CL 66:3

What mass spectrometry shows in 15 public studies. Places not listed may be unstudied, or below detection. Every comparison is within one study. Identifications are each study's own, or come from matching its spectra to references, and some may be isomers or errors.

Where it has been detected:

- sciatic nerve (Mus musculus)	3 studies
- kidney (Mus musculus)	2 studies
- liver (Mus musculus)	2 studies
- skeletal muscle (Mus musculus)	2 studies
- Huh7 cells (Homo sapiens)	1 study
- Huh-7 Lok cells (Homo sapiens)	1 study
- GSC 8-11 cells (Homo sapiens)	1 study
- BT-549 cells (Homo sapiens)	1 study
- retina (Mus musculus)	1 study
- blood plasma (Mus musculus)	1 study
- dorsal root ganglion (Mus musculus)	1 study
- RAW264.7 cells (Mus musculus)	1 study
- cultured cells (Mycoplasma mycoides)	1 study
- colon (Rattus norvegicus)	1 study
- intestinal neoplasm (Rattus norvegicus)	1 study
- cultured cells (Streptococcus pyogenes)	1 study

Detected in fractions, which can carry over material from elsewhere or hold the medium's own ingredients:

- RAW264.7 cells, mitochondria (Mus musculus)	1 study
- RAW264.7 cells, nucleus (Mus musculus)	1 study

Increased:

- aged (112 weeks) vs young (8 weeks) — liver of male C57BL/6J mice — 2.3× (n=5)
- aged (112 weeks) vs young (8 weeks) — femoral muscle of male C57BL/6J mice — 1.9× (n=5)

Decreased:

- FabT mutant vs wild type, grown in THY — Streptococcus pyogenes M28PF1 cultures in THY medium — 2× (n=4)
- FabT mutant vs wild type, grown in THY-Tween — Streptococcus pyogenes M28PF1 cultures in THY-Tween medium — 3.2× (n=4)